eno1a (phosphopyruvate hydratase) in Danio rerio [A0A2R8Q1X2]

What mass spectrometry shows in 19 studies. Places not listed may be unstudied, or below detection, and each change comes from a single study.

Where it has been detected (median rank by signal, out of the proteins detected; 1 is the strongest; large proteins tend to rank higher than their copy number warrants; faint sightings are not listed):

  PAC2 cells  rank 32 of 6400 (1 study)
  telencephalon  rank 19 of 700 (1 study)
  atrium  rank 55 of 5300 (1 study)
  ventricle  rank 58 of 5000 (1 study)
  tectum and habenula  rank 25 of 720 (1 study)
  eye  rank 42 of 1700 (2 studies, 22 to 61)
  medulla oblongata  rank 32 of 580 (1 study)
  heart ventricle  rank 52 of 440 (1 study)
  sperm  rank 220 of 4700 (1 study)
  larval trunk  rank 280 of 5700 (1 study)
  larva  rank 230 of 3700 (2 studies, 67 to 380)
  heart atrium  rank 110 of 830 (1 study)
  heart  rank 130 of 1200 (1 study)
  endothelial cells  rank 280 of 2000 (1 study)
  testis  rank 320 of 1100 (1 study)
  embryo  rank 730 of 1500 (3 studies, 58 to 760)

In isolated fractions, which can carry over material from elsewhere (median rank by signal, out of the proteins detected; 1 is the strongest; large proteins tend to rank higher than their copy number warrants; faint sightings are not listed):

  lens, cortex  rank 75 of 1600 (1 study)
  brain, myelin  rank 54 of 480 (1 study)
  retina photoreceptors, outer segments  rank 92 of 1000 (1 study)
  lens, nucleus  rank 130 of 1500 (1 study)
  heart ventricle, half-decellularized extracellular matrix  rank 83 of 370 (1 study)
  heart ventricle, decellularized extracellular matrix  rank 93 of 360 (1 study)

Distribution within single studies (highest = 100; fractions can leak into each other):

  fractions of heart ventricle: whole 100, half-decellularized extracellular matrix 51, decellularized extracellular matrix 42

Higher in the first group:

  day 28 (late stationary phase) vs day 4 (early exponential phase) [zebrafish PAC2 embryonic cell line cultured cells]: 2.1× (n=3)
  day 18 (early stationary phase) vs day 7 (mid-exponential phase) [zebrafish PAC2 embryonic cell line cultured cells]: 2.1× (n=3)

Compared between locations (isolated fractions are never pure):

  lens nucleus vs lens cortex [lens of adult wild-type AB zebrafish]: 2× lower (n=3)